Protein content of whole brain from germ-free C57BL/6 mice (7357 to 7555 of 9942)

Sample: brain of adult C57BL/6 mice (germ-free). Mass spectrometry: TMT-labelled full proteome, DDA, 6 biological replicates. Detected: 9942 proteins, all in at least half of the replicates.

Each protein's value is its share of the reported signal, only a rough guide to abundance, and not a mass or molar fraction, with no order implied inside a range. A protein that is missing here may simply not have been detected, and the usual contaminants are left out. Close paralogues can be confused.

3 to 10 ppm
0610012G03Rik (RIKEN cDNA 0610012G03 gene); Aatf (Protein AATF); Abcc9 (ATP-binding cassette sub-family C member 9); Acat3 (Acetyl-Coenzyme A acetyltransferase 3); Acot6 (Acyl-coenzyme A thioesterase 6); Adat1 (tRNA-specific adenosine deaminase 1); Adra2a (Alpha-2A adrenergic receptor); Aig1 (Androgen-induced gene 1 protein); Alkbh6 (Probable RNA/DNA demethylase ALKBH6); Amer3 (APC membrane recruitment protein 3); Ap1ar (AP1AR); Axin1 (Axin-1); B3galnt1 (UDP-GalNAc:beta-1,3-N-acetylgalactosaminyltransferase 1); B3galt5 (Beta-1,3-galactosyltransferase 5); B630019K06Rik (RIKEN cDNA B630019K06 gene); Bbs5 (BBSome complex member BBS5); Bend6 (BEN domain-containing protein 6); Bmpr1b (Bone morphogenetic protein receptor type-1B); Borcs8 (BLOC-1-related complex subunit 8).
Brat1 (Integrator complex assembly factor BRAT1); Btbd2 (BTB (POZ) domain-containing 2); Camk2n2 (Calcium/calmodulin-dependent protein kinase II inhibitor 2); Casp9 (Caspase-9); Cbfa2t2 (Protein CBFA2T2); Cd109 (CD109 antigen); Cdc42bpg (Serine/threonine-protein kinase MRCK gamma); Cdh19 (Cadherin 19, type 2); Cdkn2d (Cyclin-dependent kinase 4 inhibitor D); Cep250 (Centrosome-associated protein CEP250); Cers1 (Ceramide synthase 1); Chchd5 (Coiled-coil-helix-coiled-coil-helix domain-containing protein 5); Chml (Rab proteins geranylgeranyltransferase component A 2); Chsy3 (Chondroitin sulfate synthase 3); Col4a1 (Collagen alpha-1(IV) chain); Crtc2 (CREB-regulated transcription coactivator 2); Csf1r (Macrophage colony-stimulating factor 1 receptor); Cuedc1 (CUE domain-containing protein 1); Ddx55 (ATP-dependent RNA helicase DDX55).
Ddx59 (Probable ATP-dependent RNA helicase DDX59); Def8 (Differentially expressed in FDCP 8); Dnaaf10 (Dynein axonemal assembly factor 10); Dnajc4 (DnaJ homolog subfamily C member 4); Dynlt3 (Dynein light chain Tctex-type 3); E2f4 (Transcription factor E2F4); Emc6 (ER membrane protein complex subunit 6); Eml3 (Echinoderm microtubule-associated protein-like 3); Entrep2 (Protein ENTREP2); Eny2 (Transcription and mRNA export factor ENY2); Eps8l1 (Epidermal growth factor receptor kinase substrate 8-like protein 1); Erf (ETS domain-containing transcription factor ERF); Fam135a (Protein FAM135A); Fastkd5 (FAST kinase domain-containing protein 5, mitochondrial); Fbln1 (Fibulin-1); Fem1aa (Protein fem-1 homolog A-A); Fhod1 (FH1/FH2 domain-containing protein 1); Fiz1 (Flt3-interacting zinc finger protein 1); Fmn1 (Formin-1).
Fmnl3 (Formin-like protein 3); Folr1 (Folate receptor alpha); Gabarap (Gamma-aminobutyric acid receptor-associated protein); Galnt13 (Polypeptide N-acetylgalactosaminyltransferase 13); Gamt (Guanidinoacetate N-methyltransferase); Gas2 (Growth arrest-specific protein 2); Gas6 (Growth arrest-specific protein 6); Gbp3 (Guanylate-binding protein 3); Gbp7 (Guanylate-binding protein 7); Glce (D-glucuronyl C5-epimerase); Gle1 (mRNA export factor GLE1); Glra3 (Glycine receptor subunit alpha-3); Gmeb2 (Glucocorticoid modulatory element-binding protein 2); Grn (Progranulin); Gse1 (Genetic suppressor element 1); Gtf2e1 (General transcription factor IIE subunit 1); Gtpbp2 (GTP-binding protein 2); Gvin1 (Interferon-induced very large GTPase 1); H6pd (GDH/6PGL endoplasmic bifunctional protein).
Hdac9 (Histone deacetylase 9); Hexd (Hexosaminidase D); Hikeshi (Protein Hikeshi); Hrg (Histidine-rich glycoprotein); Ibtk (Inhibitor of Bruton tyrosine kinase); Igfbp2 (Insulin-like growth factor-binding protein 2); Ighg2c (Immunoglobulin heavy constant gamma 2C); Insc (Protein inscuteable homolog); Ipo8 (Importin-8); Irak4 (Interleukin-1 receptor-associated kinase 4); Junb (Transcription factor JunB); Kctd12b (Potassium channel tetramerisation domain-containing 12b); Kctd9 (BTB/POZ domain-containing protein KCTD9); Kdm5c (Lysine-specific demethylase 5C); Kics2 (KICSTOR subunit 2); L3hypdh (Trans-L-3-hydroxyproline dehydratase); Lipt1 (Lipoyl amidotransferase LIPT1, mitochondrial); Lrrc4 (Leucine-rich repeat-containing protein 4); Lsr (Lipolysis-stimulated lipoprotein receptor).
Lypd6b (Ly6/PLAUR domain-containing protein 6B); Maf1 (Repressor of RNA polymerase III transcription MAF1 homolog); Mafg (Transcription factor MafG); Med13 (Mediator of RNA polymerase II transcription subunit 13); Mgat5 (Alpha-1,6-mannosylglycoprotein 6-beta-N-acetylglucosaminyltransferase A); Mgst1 (Microsomal glutathione S-transferase 1); Mov10 (Putative helicase MOV-10); Mpv17 (Mitochondrial inner membrane protein Mpv17); Mrpl27 (Large ribosomal subunit protein bL27m); Mrpl35 (Large ribosomal subunit protein bL35m); Msh3 (DNA mismatch repair protein Msh3); Msl1 (Male-specific lethal 1 homolog); N4bp3 (NEDD4-binding protein 3); Nbeal1 (Neurobeachin-like 1); Nmi (N-myc-interactor); Nr1d1 (Nuclear receptor subfamily 1 group D member 1); Nsmce1 (Non-structural maintenance of chromosomes element 1 homolog); Ntpcr (Cancer-related nucleoside-triphosphatase homolog); Ogn (Mimecan).
Oprm1 (Mu-type opioid receptor); P03987 (Ig gamma-3 chain C region); Pacrgl (PACRG-like protein); Pcdhga2 (Protocadherin gamma A2); Pcp2 (Purkinje cell protein 2); Pdia5 (Protein disulfide-isomerase A5); Phf10 (PHD finger protein 10); Pik3ip1 (Phosphoinositide-3-kinase-interacting protein 1); Pknox2 (Homeobox protein PKNOX2); Plekhg3 (Pleckstrin homology domain-containing family G member 3); Plscr1 (Phospholipid scramblase 1); Plscr3 (Phospholipid scramblase 3); Plxnb3 (Plexin-B3); Pnoc (Prepronociceptin); Poc5 (Centrosomal protein POC5); Polr3d (DNA-directed RNA polymerase III subunit RPC4); Polr3e (DNA-directed RNA polymerase III subunit RPC5); Ppp1r14a (Protein phosphatase 1 regulatory subunit 14A); Prelid3a (PRELI domain containing protein 3A).
Prorp (Mitochondrial ribonuclease P catalytic subunit); Prr7 (Proline-rich protein 7); Prx (Periaxin); Psmb8 (Proteasome subunit beta type-8); Ptpro (Receptor-type tyrosine-protein phosphatase O); Rab11fip4 (Rab11 family-interacting protein 4); Rapgef3 (Rap guanine nucleotide exchange factor 3); Rbl2 (Retinoblastoma-like protein 2); Rbm34 (RNA-binding protein 34); Rcbtb2 (RCC1 and BTB domain-containing protein 2); Rfc1 (Replication factor C subunit 1); Rfc4 (Replication factor C subunit 4); Rfc5 (Replication factor C subunit 5); Rpia (Ribose-5-phosphate isomerase); Rps6ka6 (Ribosomal protein S6 kinase alpha-6); Rtf2 (Replication termination factor 2); S100a10 (Protein S100-A10); Sap30l (Histone deacetylase complex subunit SAP30L); Sclt1 (Sodium channel and clathrin linker 1).
Selenot (Thioredoxin reductase-like selenoprotein T); Sema6a (Semaphorin-6A); Sgce (Epsilon-sarcoglycan); Sidt1 (SID1 transmembrane family member 1); Slc2a5 (Solute carrier family 2, facilitated glucose transporter member 5); Smarca1 (SWI/SNF-related matrix-associated actin-dependent regulator of chromatin subfamily A member 1); Smc6 (Structural maintenance of chromosomes protein 6); Smurf2 (E3 ubiquitin-protein ligase SMURF2); Soat1 (Sterol O-acyltransferase 1); St7 (Suppressor of tumorigenicity 7 protein); Stard3 (StAR-related lipid transfer protein 3); Steap2 (Metalloreductase STEAP2); Stk10 (Serine/threonine-protein kinase 10); Stradb (STE20-related kinase adapter protein beta); Suds3 (Sin3 histone deacetylase corepressor complex component SDS3); Surf2 (Surfeit locus protein 2); Tango6 (Transport and Golgi organization protein 6 homolog); Tbc1d12 (TBC1 domain family member 12); Tbc1d14 (TBC1 domain family member 14).
Tbkbp1 (TANK-binding kinase 1-binding protein 1); TCAIM (T-cell activation inhibitor, mitochondrial); Ten1 (CST complex subunit TEN1); Tle1 (Transducin-like enhancer protein 1); Tmem198 (Transmembrane protein 198); Tom1l1 (TOM1-like protein 1); Tox (Thymocyte selection-associated high mobility group box protein TOX); Tox2 (TOX high mobility group box family member 2); Tradd (Tumor necrosis factor receptor type 1-associated DEATH domain protein); Trim41 (E3 ubiquitin-protein ligase TRIM41); Trim65 (E3 ubiquitin-protein ligase TRIM65); Tsr1 (Pre-rRNA-processing protein TSR1 homolog); Ubap1 (Ubiquitin-associated protein 1); Ubr7 (Putative E3 ubiquitin-protein ligase UBR7); Ufm1 (Ubiquitin-fold modifier 1); Utp14a (U3 small nucleolar RNA-associated protein 14 homolog A); Utp23 (rRNA-processing protein UTP23 homolog); Vamp8 (Vesicle-associated membrane protein 8); Vrk3 (Serine/threonine-protein kinase VRK3).
Vstm2l (V-set and transmembrane domain-containing protein 2-like protein); Wdr43 (WD repeat-containing protein 43); Wdr83 (WD repeat domain-containing protein 83); Yrdc (Threonylcarbamoyl-AMP synthase); Zc3h12c (Probable ribonuclease ZC3H12C); Zdhhc18 (Palmitoyltransferase ZDHHC18); Zfp384 (Zinc finger protein 384); Zmat4 (Zinc finger matrin-type protein 4); Znf281 (Zinc finger protein 281).